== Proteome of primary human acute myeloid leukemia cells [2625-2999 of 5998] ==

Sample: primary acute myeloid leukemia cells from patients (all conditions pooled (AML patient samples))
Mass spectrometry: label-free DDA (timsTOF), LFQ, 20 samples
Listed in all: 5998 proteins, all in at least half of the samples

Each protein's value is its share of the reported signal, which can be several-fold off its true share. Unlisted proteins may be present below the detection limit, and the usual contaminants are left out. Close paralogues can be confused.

Rank,Gene,Description,Amount (ppm),Found in
2625,PTDSS1,Phosphatidylserine synthase 1,51,20/20
2626,GRN,Progranulin,51,20/20
2627,MICAL1,[F-actin]-monooxygenase MICAL1,51,20/20
2628,TEX264,Testis-expressed protein 264,51,20/20
2629,MRPS18A,Large ribosomal subunit protein mL66,51,20/20
2630,ACOX3,Peroxisomal acyl-coenzyme A oxidase 3,51,20/20
2631,MRPL48,Large ribosomal subunit protein mL48,51,20/20
2632,RPF2,Ribosome production factor 2 homolog,51,18/20
2633,MGME1,Mitochondrial genome maintenance exonuclease 1,51,20/20
2634,PRPSAP1,Phosphoribosyl pyrophosphate synthase-associated protein 1,51,20/20
2635,LMF2,Lipase maturation factor 2,51,20/20
2636,LIPA,Lysosomal acid lipase/cholesteryl ester hydrolase,51,19/20
2637,CHLSN,Protein cholesin,51,20/20
2638,ANO10,Anoctamin-10,51,20/20
2639,CLCC1,Chloride channel CLIC-like protein 1,51,20/20
2640,DBT,"Lipoamide acyltransferase component of branched-chain alpha-keto acid dehydrogenase complex, mitochondrial",51,20/20
2641,PSMB7,Proteasome subunit beta type-7,51,20/20
2642,VPS26B,Vacuolar protein sorting-associated protein 26B,51,20/20
2643,NFIC,Nuclear factor 1 C-type,51,20/20
2644,DIMT1,Dimethyladenosine transferase,51,20/20
2645,RNF126,E3 ubiquitin-protein ligase RNF126,51,20/20
2646,SRPK1,SRSF protein kinase 1,51,20/20
2647,PPIH,Peptidyl-prolyl cis-trans isomerase H,51,20/20
2648,RFC5,Replication factor C subunit 5,51,20/20
2649,BUD31,Protein BUD31 homolog,50,20/20
2650,CUL3,Cullin-3,50,20/20
2651,RBM22,Pre-mRNA-splicing factor RBM22,50,20/20
2652,NCBP2,Nuclear cap-binding protein subunit 2,50,19/20
2653,RAB4B,Ras-related protein Rab-4B,50,20/20
2654,CD14,Monocyte differentiation antigen CD14,50,20/20
2655,EIF2B1,Translation initiation factor eIF2B subunit alpha,50,20/20
2656,FHL1,Four and a half LIM domains protein 1,50,20/20
2657,CD151,CD151 antigen,50,18/20
2658,EMC7,Endoplasmic reticulum membrane protein complex subunit 7,50,20/20
2659,NPM3,Nucleoplasmin-3,50,20/20
2660,WAPL,Wings apart-like protein homolog,50,20/20
2661,VPS25,Vacuolar protein-sorting-associated protein 25,50,20/20
2662,JPT1,Jupiter microtubule associated homolog 1,50,18/20
2663,BMS1,Ribosome biogenesis protein BMS1 homolog,50,20/20
2664,MAPRE2,Microtubule-associated protein RP/EB family member 2,50,20/20
2665,BPNT1,"3'(2'),5'-bisphosphate nucleotidase 1",50,20/20
2666,MRPL15,Large ribosomal subunit protein uL15m,50,20/20
2667,CETN2,Centrin-2,50,20/20
2668,TRPV2,Transient receptor potential cation channel subfamily V member 2,50,20/20
2669,STAB1,Stabilin-1,50,20/20
2670,WTAP,Pre-mRNA-splicing regulator WTAP,50,20/20
2671,ERG,Transcriptional regulator ERG,50,19/20
2672,SCML2,Sex comb on midleg-like protein 2,50,20/20
2673,WASHC2A,WASH complex subunit 2A,50,20/20
2674,MTHFD2,"Bifunctional methylenetetrahydrofolate dehydrogenase/cyclohydrolase, mitochondrial",50,20/20
2675,TPM2,Tropomyosin beta chain,50,15/20
2676,DCAF7,DDB1- and CUL4-associated factor 7,50,20/20
2677,TAPBPL,Tapasin-related protein,50,20/20
2678,CCDC93,Coiled-coil domain-containing protein 93,50,20/20
2679,BCAP29,B-cell receptor-associated protein 29,50,20/20
2680,EXOC4,Exocyst complex component 4,50,20/20
2681,TARS2,"Threonine--tRNA ligase, mitochondrial",50,20/20
2682,IWS1,Protein IWS1 homolog,50,20/20
2683,SPECC1,Cytospin-B,49,20/20
2684,UFD1,Ubiquitin recognition factor in ER-associated degradation protein 1,49,20/20
2685,TMEM63A,Mechanosensitive cation channel TMEM63A,49,20/20
2686,PNPLA6,Patatin-like phospholipase domain-containing protein 6,49,20/20
2687,MRPS34,Small ribosomal subunit protein mS34,49,20/20
2688,MTIF2,"Translation initiation factor IF-2, mitochondrial",49,20/20
2689,PTK2B,Protein-tyrosine kinase 2-beta,49,20/20
2690,TBC1D13,TBC1 domain family member 13,49,19/20
2691,MIA2,Melanoma inhibitory activity protein 2,49,20/20
2692,HDHD3,Haloacid dehalogenase-like hydrolase domain-containing protein 3,49,20/20
2693,USF1,Upstream stimulatory factor 1,49,20/20
2694,NAA50,N-alpha-acetyltransferase 50,49,18/20
2695,ATXN2L,Ataxin-2-like protein,49,20/20
2696,ZNF22,Zinc finger protein 22,49,20/20
2697,PAFAH1B3,Platelet-activating factor acetylhydrolase IB subunit alpha1,49,20/20
2698,CSTF3,Cleavage stimulation factor subunit 3,49,20/20
2699,NFU1,"NFU1 iron-sulfur cluster scaffold homolog, mitochondrial",49,20/20
2700,UBE3A,Ubiquitin-protein ligase E3A,49,20/20
2701,SMC2,Structural maintenance of chromosomes protein 2,49,20/20
2702,SELENOH,Selenoprotein H,49,16/20
2703,RSBN1,Lysine-specific demethylase 9,49,20/20
2704,GTPBP1,GTP-binding protein 1,49,20/20
2705,NMNAT3,Nicotinamide/nicotinic acid mononucleotide adenylyltransferase 3,49,19/20
2706,TXLNA,Alpha-taxilin,49,20/20
2707,VPS28,Vacuolar protein sorting-associated protein 28 homolog,49,19/20
2708,AP3B1,AP-3 complex subunit beta-1,49,20/20
2709,CSNK1A1/CSNK1A1L,Casein kinase I isoform alpha,49,20/20
2710,AGPAT2,1-acyl-sn-glycerol-3-phosphate acyltransferase beta,49,18/20
2711,IKBKB,Inhibitor of nuclear factor kappa-B kinase subunit beta,49,20/20
2712,THEMIS2,Protein THEMIS2,49,20/20
2713,CLPTM1L,Lipid scramblase CLPTM1L,49,20/20
2714,APOA4,Apolipoprotein A-IV,49,15/20
2715,PPP4R3B,Serine/threonine-protein phosphatase 4 regulatory subunit 3B,49,18/20
2716,UNC45A,Protein unc-45 homolog A,49,20/20
2717,BCL7A,B-cell CLL/lymphoma 7 protein family member A,49,16/20
2718,GRSF1,G-rich sequence factor 1,49,20/20
2719,SRP19,Signal recognition particle 19 kDa protein,49,20/20
2720,RRP9,U3 small nucleolar RNA-interacting protein 2,48,20/20
2721,CENPC,Centromere protein C,48,20/20
2722,YKT6,Synaptobrevin homolog YKT6,48,20/20
2723,MRPS14,Small ribosomal subunit protein uS14m,48,20/20
2724,NCKAP1L,Nck-associated protein 1-like,48,20/20
2725,HGS,Hepatocyte growth factor-regulated tyrosine kinase substrate,48,20/20
2726,PLD1,Phospholipase D1,48,20/20
2727,RRAGA/RRAGB,Ras-related GTP-binding protein A,48,20/20
2728,BAG6,Large proline-rich protein BAG6,48,20/20
2729,OGT,UDP-N-acetylglucosamine--peptide N-acetylglucosaminyltransferase 110 kDa subunit,48,20/20
2730,RPAP3,RNA polymerase II-associated protein 3,48,20/20
2731,COASY,Bifunctional coenzyme A synthase,48,20/20
2732,REXO2,"Oligoribonuclease, mitochondrial",48,20/20
2733,NMT1,Glycylpeptide N-tetradecanoyltransferase 1,48,20/20
2734,MRPS5,Small ribosomal subunit protein uS5m,48,20/20
2735,PARN,Poly(A)-specific ribonuclease PARN,48,20/20
2736,DDX50,ATP-dependent RNA helicase DDX50,48,20/20
2737,GABARAPL2,Gamma-aminobutyric acid receptor-associated protein-like 2,48,19/20
2738,EHMT1,Histone-lysine N-methyltransferase EHMT1,48,20/20
2739,MRPL41,Large ribosomal subunit protein mL41,48,20/20
2740,SERPINB9,Serpin B9,48,20/20
2741,MSRB3,Methionine-R-sulfoxide reductase B3,48,20/20
2742,MRPS7,Small ribosomal subunit protein uS7m,48,20/20
2743,STXBP3,Syntaxin-binding protein 3,48,20/20
2744,UBE2J1,Ubiquitin-conjugating enzyme E2 J1,48,20/20
2745,DRAP1,Dr1-associated corepressor,48,20/20
2746,PDK1,"[Pyruvate dehydrogenase (acetyl-transferring)] kinase isozyme 1, mitochondrial",48,20/20
2747,DAAM1,Disheveled-associated activator of morphogenesis 1,48,17/20
2748,DCTPP1,dCTP pyrophosphatase 1,48,20/20
2749,MRPL47,Large ribosomal subunit protein uL29m,48,20/20
2750,PRKRA,Interferon-inducible double-stranded RNA-dependent protein kinase activator A,48,19/20
2751,TSNAX,Translin-associated protein X,48,20/20
2752,ISOC1,Isochorismatase domain-containing protein 1,48,20/20
2753,DDX51,ATP-dependent RNA helicase DDX51,48,20/20
2754,PPP4R3A,Serine/threonine-protein phosphatase 4 regulatory subunit 3A,47,20/20
2755,LSM14A,Protein LSM14 homolog A,47,16/20
2756,RIDA,2-iminobutanoate/2-iminopropanoate deaminase,47,18/20
2757,ISCU,Iron-sulfur cluster assembly enzyme ISCU,47,20/20
2758,PYM1,Partner of Y14 and mago,47,20/20
2759,MGAT2,"Alpha-1,6-mannosyl-glycoprotein 2-beta-N-acetylglucosaminyltransferase",47,20/20
2760,GOLIM4,Golgi integral membrane protein 4,47,20/20
2761,RRP1B,Ribosomal RNA processing protein 1 homolog B,47,20/20
2762,SP3,Transcription factor Sp3,47,19/20
2763,RFC1,Replication factor C subunit 1,47,20/20
2764,YME1L1,ATP-dependent zinc metalloprotease YME1L1,47,20/20
2765,GTF2B,Transcription initiation factor IIB,47,20/20
2766,PAK1IP1,p21-activated protein kinase-interacting protein 1,47,20/20
2767,DDX56,Probable ATP-dependent RNA helicase DDX56,47,20/20
2768,APOD,Apolipoprotein D,47,20/20
2769,RCL1,RNA 3'-terminal phosphate cyclase-like protein,47,20/20
2770,SH3GLB1,Endophilin-B1,47,20/20
2771,PRPF38B,Pre-mRNA-splicing factor 38B,47,20/20
2772,C4B,Complement C4-B,47,20/20
2773,ASF1A,Histone chaperone ASF1A,47,20/20
2774,GUK1,Guanylate kinase,47,20/20
2775,PRAM1,PML-RARA-regulated adapter molecule 1,47,20/20
2776,PHF10,PHD finger protein 10,47,20/20
2777,ALG8,"Dolichyl pyrophosphate Glc1Man9GlcNAc2 alpha-1,3-glucosyltransferase",47,20/20
2778,TTR,Transthyretin,47,20/20
2779,ABHD11,sn-1-specific diacylglycerol lipase ABHD11,47,20/20
2780,DCUN1D1,DCN1-like protein 1,47,20/20
2781,UBA6,Ubiquitin-like modifier-activating enzyme 6,47,20/20
2782,LEO1,RNA polymerase-associated protein LEO1,47,20/20
2783,SENP3,Sentrin-specific protease 3,47,20/20
2784,SDF2,Stromal cell-derived factor 2,47,20/20
2785,BRD7,Bromodomain-containing protein 7,47,20/20
2786,NDUFAF3,NADH dehydrogenase [ubiquinone] 1 alpha subcomplex assembly factor 3,47,20/20
2787,CARD19,Caspase recruitment domain-containing protein 19,47,20/20
2788,SMN1,Survival motor neuron protein,47,17/20
2789,MRPL17,Large ribosomal subunit protein bL17m,47,20/20
2790,ADSL,Adenylosuccinate lyase,47,20/20
2791,STX5,Syntaxin-5,47,19/20
2792,IL18,Interleukin-18,47,19/20
2793,PFAS,Phosphoribosylformylglycinamidine synthase,46,20/20
2794,CDC27,Cell division cycle protein 27 homolog,46,20/20
2795,OTULINL,Inactive ubiquitin thioesterase OTULINL,46,18/20
2796,RABEP2,Rab GTPase-binding effector protein 2,46,20/20
2797,NFYC,Nuclear transcription factor Y subunit gamma,46,20/20
2798,CES1,Liver carboxylesterase 1,46,20/20
2799,PPP1R18,Phostensin,46,17/20
2800,BPTF,Nucleosome-remodeling factor subunit BPTF,46,20/20
2801,ZW10,Centromere/kinetochore protein zw10 homolog,46,20/20
2802,GNL2,Nucleolar GTP-binding protein 2,46,20/20
2803,CA5B,"Carbonic anhydrase 5B, mitochondrial",46,17/20
2804,LYRM7,Complex III assembly factor LYRM7,46,20/20
2805,PFDN1,Prefoldin subunit 1,46,20/20
2806,CPNE2,Copine-2,46,20/20
2807,TSTD1,Thiosulfate:glutathione sulfurtransferase,46,20/20
2808,RNF40,E3 ubiquitin-protein ligase BRE1B,46,20/20
2809,MAIP1,"m-AAA protease-interacting protein 1, mitochondrial",46,20/20
2810,EML3,Echinoderm microtubule-associated protein-like 3,46,20/20
2811,DHX38,Pre-mRNA-splicing factor ATP-dependent RNA helicase PRP16,46,20/20
2812,DUSP23,Dual specificity protein phosphatase 23,46,20/20
2813,PABPC4,Polyadenylate-binding protein 4,46,20/20
2814,ABRAXAS2,BRISC complex subunit Abraxas 2,46,20/20
2815,GYS1,"Glycogen [starch] synthase, muscle",46,20/20
2816,STRN4,Striatin-4,46,20/20
2817,DDX52,Probable ATP-dependent RNA helicase DDX52,46,20/20
2818,GRIPAP1,GRIP1-associated protein 1,46,20/20
2819,TIPRL,TIP41-like protein,46,20/20
2820,NELFCD,Negative elongation factor C/D,46,20/20
2821,MCM3AP,Germinal-center associated nuclear protein,46,20/20
2822,PARP14,Protein mono-ADP-ribosyltransferase PARP14,46,20/20
2823,VAC14,Protein VAC14 homolog,46,20/20
2824,HGH1,Protein HGH1 homolog,45,19/20
2825,TM7SF3,Transmembrane 7 superfamily member 3,45,20/20
2826,CEP170,Centrosomal protein of 170 kDa,45,20/20
2827,PTPN11,Tyrosine-protein phosphatase non-receptor type 11,45,20/20
2828,SWAP70,Switch-associated protein 70,45,20/20
2829,SNX17,Sorting nexin-17,45,20/20
2830,INTS1,Integrator complex subunit 1,45,20/20
2831,ECPAS,Proteasome adapter and scaffold protein ECM29,45,20/20
2832,PSMB5,Proteasome subunit beta type-5,45,20/20
2833,DHX16,Pre-mRNA-splicing factor ATP-dependent RNA helicase DHX16,45,20/20
2834,UFC1,Ubiquitin-fold modifier-conjugating enzyme 1,45,16/20
2835,WDR26,WD repeat-containing protein 26,45,20/20
2836,SNAPIN,SNARE-associated protein Snapin,45,19/20
2837,DIDO1,Death-inducer obliterator 1,45,20/20
2838,MRPS11,Small ribosomal subunit protein uS11m,45,19/20
2839,ATAD1,Outer mitochondrial transmembrane helix translocase,45,20/20
2840,KRR1,KRR1 small subunit processome component homolog,45,20/20
2841,LRCH4,Leucine-rich repeat and calponin homology domain-containing protein 4,45,20/20
2842,PURA,Transcriptional activator protein Pur-alpha,45,19/20
2843,DENND10/DENND10P1,DENN domain-containing protein 10,45,20/20
2844,CLEC11A,C-type lectin domain family 11 member A,45,19/20
2845,QTRT2,Queuine tRNA-ribosyltransferase accessory subunit 2,45,20/20
2846,CCDC91,Coiled-coil domain-containing protein 91,45,16/20
2847,FOXJ3,Forkhead box protein J3,45,18/20
2848,AP2A2,AP-2 complex subunit alpha-2,45,20/20
2849,TK2,"Thymidine kinase 2, mitochondrial",45,20/20
2850,GIMAP8,GTPase IMAP family member 8,45,20/20
2851,MYG1,MYG1 exonuclease,45,20/20
2852,PLXNB2,Plexin-B2,45,20/20
2853,HK2,Hexokinase-2,45,19/20
2854,MTCH1,Mitochondrial carrier homolog 1,45,20/20
2855,DENND4A,C-myc promoter-binding protein,45,18/20
2856,SLC25A19,Mitochondrial thiamine pyrophosphate carrier,45,20/20
2857,GOSR1,Golgi SNAP receptor complex member 1,45,20/20
2858,LMBRD1,Lysosomal cobalamin transport escort protein LMBD1,45,20/20
2859,TLR2,Toll-like receptor 2,45,20/20
2860,TIMMDC1,"Complex I assembly factor TIMMDC1, mitochondrial",45,20/20
2861,CEP350,Centrosome-associated protein 350,45,19/20
2862,ARHGAP9,Rho GTPase-activating protein 9,45,20/20
2863,POLR1A,DNA-directed RNA polymerase I subunit RPA1,45,20/20
2864,BAZ2B,Bromodomain adjacent to zinc finger domain protein 2B,45,20/20
2865,HTATIP2,Protein HTATIP2,45,20/20
2866,NT5C,"5'(3')-deoxyribonucleotidase, cytosolic type",45,20/20
2867,BABAM2,BRISC and BRCA1-A complex member 2,45,20/20
2868,SLK,STE20-like serine/threonine-protein kinase,45,20/20
2869,SMPD4,Sphingomyelin phosphodiesterase 4,45,20/20
2870,CBL,E3 ubiquitin-protein ligase CBL,45,20/20
2871,GIMAP4,GTPase IMAP family member 4,45,20/20
2872,MRPS2,Small ribosomal subunit protein uS2m,45,20/20
2873,GSTZ1,Maleylacetoacetate isomerase,45,20/20
2874,BNIP1,Vesicle transport protein SEC20,45,20/20
2875,NCF4,Neutrophil cytosol factor 4,45,20/20
2876,SMS,Spermine synthase,45,20/20
2877,TOX4,TOX high mobility group box family member 4,45,19/20
2878,CTSW,Cathepsin W,45,20/20
2879,PPP1R8,Nuclear inhibitor of protein phosphatase 1,45,19/20
2880,SLC30A7,Zinc transporter 7,44,20/20
2881,ADRM1,Proteasomal ubiquitin receptor ADRM1,44,15/20
2882,FMO4,Dimethylaniline monooxygenase [N-oxide-forming] 4,44,10/20
2883,SFXN4,Sideroflexin-4,44,20/20
2884,MRPL20,Large ribosomal subunit protein bL20m,44,20/20
2885,MICU2,"Calcium uptake protein 2, mitochondrial",44,20/20
2886,MBLAC2,Acyl-coenzyme A thioesterase MBLAC2,44,20/20
2887,SDR39U1,Epimerase family protein SDR39U1,44,19/20
2888,PITPNA,Phosphatidylinositol transfer protein alpha isoform,44,20/20
2889,EXOC2,Exocyst complex component 2,44,20/20
2890,APOH,Beta-2-glycoprotein 1,44,18/20
2891,RPE,Ribulose-phosphate 3-epimerase,44,18/20
2892,FAM107B,Protein FAM107B,44,19/20
2893,RABL3,Rab-like protein 3,44,20/20
2894,PPM1A,Protein phosphatase 1A,44,20/20
2895,PRKAA1,5'-AMP-activated protein kinase catalytic subunit alpha-1,44,19/20
2896,PHF3,PHD finger protein 3,44,20/20
2897,METAP1,Methionine aminopeptidase 1,44,20/20
2898,ACOX1,Peroxisomal acyl-coenzyme A oxidase 1,44,20/20
2899,GAK,Cyclin-G-associated kinase,44,20/20
2900,LCLAT1,Lysocardiolipin acyltransferase 1,44,20/20
2901,KRAS,GTPase KRas,44,20/20
2902,PI4KA,Phosphatidylinositol 4-kinase alpha,44,20/20
2903,RAC1/RAC3,Ras-related C3 botulinum toxin substrate 1,44,17/20
2904,DERA,Deoxyribose-phosphate aldolase,44,20/20
2905,HMOX1,Heme oxygenase 1,44,20/20
2906,DNTTIP2,Deoxynucleotidyltransferase terminal-interacting protein 2,44,20/20
2907,TSR1,Pre-rRNA-processing protein TSR1 homolog,44,19/20
2908,NFE2,Transcription factor NF-E2 45 kDa subunit,44,20/20
2909,GNG10/DNAJC25,Guanine nucleotide-binding protein G(I)/G(S)/G(O) subunit gamma-10,44,20/20
2910,VPS26C,Vacuolar protein sorting-associated protein 26C,44,20/20
2911,SIGLEC5,Sialic acid-binding Ig-like lectin 5,44,18/20
2912,HOOK3,Protein Hook homolog 3,44,20/20
2913,ALG1,Chitobiosyldiphosphodolichol beta-mannosyltransferase,44,20/20
2914,MTPAP,"Poly(A) RNA polymerase, mitochondrial",44,20/20
2915,MYH10,Myosin-10,44,20/20
2916,PIP4P2,"Type 2 phosphatidylinositol 4,5-bisphosphate 4-phosphatase",44,18/20
2917,MYCBP2,E3 ubiquitin-protein ligase MYCBP2,44,20/20
2918,MARCKSL1,MARCKS-related protein,44,20/20
2919,CLCN7,H(+)/Cl(-) exchange transporter 7,44,19/20
2920,WRNIP1,ATPase WRNIP1,44,20/20
2921,CARHSP1,Calcium-regulated heat-stable protein 1,44,19/20
2922,ARL6IP6,ADP-ribosylation factor-like protein 6-interacting protein 6,44,16/20
2923,ZEB2,Zinc finger E-box-binding homeobox 2,44,20/20
2924,GNL3,Guanine nucleotide-binding protein-like 3,44,20/20
2925,TMEM87A,Transmembrane protein 87A,44,20/20
2926,USP16,Ubiquitin carboxyl-terminal hydrolase 16,44,12/20
2927,TBCD,Tubulin-specific chaperone D,44,20/20
2928,CRELD2,Protein disulfide isomerase CRELD2,43,20/20
2929,CDK1,Cyclin-dependent kinase 1,43,20/20
2930,URB1,Nucleolar pre-ribosomal-associated protein 1,43,20/20
2931,KLC1,Kinesin light chain 1,43,20/20
2932,BCKDK,Branched-chain alpha-ketoacid dehydrogenase kinase,43,19/20
2933,NUDT3,Diphosphoinositol polyphosphate phosphohydrolase 1,43,18/20
2934,TMLHE,"Trimethyllysine dioxygenase, mitochondrial",43,20/20
2935,PLSCR1,Phospholipid scramblase 1,43,20/20
2936,TAOK3,Serine/threonine-protein kinase TAO3,43,20/20
2937,ATOX1,Copper transport protein ATOX1,43,19/20
2938,PHF6,PHD finger protein 6,43,20/20
2939,SLC25A10,Mitochondrial dicarboxylate carrier,43,20/20
2940,STK38,Serine/threonine-protein kinase 38,43,20/20
2941,INTS4,Integrator complex subunit 4,43,20/20
2942,EXOSC8,Exosome complex component RRP43,43,20/20
2943,UCHL3,Ubiquitin carboxyl-terminal hydrolase isozyme L3,43,19/20
2944,UBR1,E3 ubiquitin-protein ligase UBR1,43,20/20
2945,PM20D2,Xaa-Arg dipeptidase,43,20/20
2946,SNX27,Sorting nexin-27,43,20/20
2947,VPS36,Vacuolar protein-sorting-associated protein 36,43,20/20
2948,BORCS6,BLOC-1-related complex subunit 6,43,20/20
2949,ALG9,"Alpha-1,2-mannosyltransferase ALG9",43,20/20
2950,USF2,Upstream stimulatory factor 2,43,20/20
2951,DHRS1,Dehydrogenase/reductase SDR family member 1,43,20/20
2952,RSF1,Remodeling and spacing factor 1,43,20/20
2953,NELFE,Negative elongation factor E,43,19/20
2954,TMX2,Thioredoxin-related transmembrane protein 2,43,20/20
2955,CCDC71L,Coiled-coil domain-containing protein 71L,43,12/20
2956,TMEM33,Transmembrane protein 33,43,20/20
2957,EXOC1,Exocyst complex component 1,43,20/20
2958,VBP1,Prefoldin subunit 3,43,20/20
2959,CEBPA,CCAAT/enhancer-binding protein alpha,43,16/20
2960,ATP8A1,Phospholipid-transporting ATPase IA,43,20/20
2961,ARMCX3,Armadillo repeat-containing X-linked protein 3,43,20/20
2962,PAIP1,Polyadenylate-binding protein-interacting protein 1,43,19/20
2963,BRK1,Protein BRICK1,43,20/20
2964,ACSL5,Long-chain-fatty-acid--CoA ligase 5,43,20/20
2965,ADK,Adenosine kinase,43,20/20
2966,SLC25A46,Mitochondrial outer membrane protein SLC25A46,43,20/20
2967,RFLNB,Refilin-B,43,18/20
2968,KIF15,Kinesin-like protein KIF15,43,18/20
2969,ABCD1,ATP-binding cassette sub-family D member 1,43,20/20
2970,SCYL1,N-terminal kinase-like protein,42,20/20
2971,CUL4B,Cullin-4B,42,20/20
2972,WASHC4,WASH complex subunit 4,42,20/20
2973,ARHGEF40,Rho guanine nucleotide exchange factor 40,42,20/20
2974,SIPA1,Signal-induced proliferation-associated protein 1,42,20/20
2975,HMGN5,High mobility group nucleosome-binding domain-containing protein 5,42,20/20
2976,RAB3GAP2,Rab3 GTPase-activating protein non-catalytic subunit,42,20/20
2977,STX8,Syntaxin-8,42,20/20
2978,YARS2,"Tyrosine--tRNA ligase, mitochondrial",42,20/20
2979,PUM3,Pumilio homolog 3,42,20/20
2980,L2HGDH,"L-2-hydroxyglutarate dehydrogenase, mitochondrial",42,20/20
2981,GK/GK3,Glycerol kinase,42,20/20
2982,WASH3P/WASH2P/WASHC1,Putative WAS protein family homolog 3,42,18/20
2983,PRPSAP2,Phosphoribosyl pyrophosphate synthase-associated protein 2,42,20/20
2984,LYRM4,LYR motif-containing protein 4,42,20/20
2985,NOL6,Nucleolar protein 6,42,20/20
2986,NBEAL2,Neurobeachin-like protein 2,42,20/20
2987,MRPS28,Small ribosomal subunit protein bS1m,42,20/20
2988,PAPSS1,Bifunctional 3'-phosphoadenosine 5'-phosphosulfate synthase 1,42,20/20
2989,DDI2,Protein DDI1 homolog 2,42,20/20
2990,METTL3,N(6)-adenosine-methyltransferase catalytic subunit METTL3,42,20/20
2991,PHF14,PHD finger protein 14,42,20/20
2992,CCDC86,Coiled-coil domain-containing protein 86,42,20/20
2993,CUX1,Homeobox protein cut-like 1,42,20/20
2994,UQCC1,Ubiquinol-cytochrome c reductase complex assembly factor 1,42,20/20
2995,CRBN,Protein cereblon,42,20/20
2996,DNTTIP1,Deoxynucleotidyltransferase terminal-interacting protein 1,42,20/20
2997,SCAF1,"Splicing factor, arginine/serine-rich 19",42,18/20
2998,MFN1,Mitofusin-1,42,20/20
2999,COMMD3,COMM domain-containing protein 3,42,20/20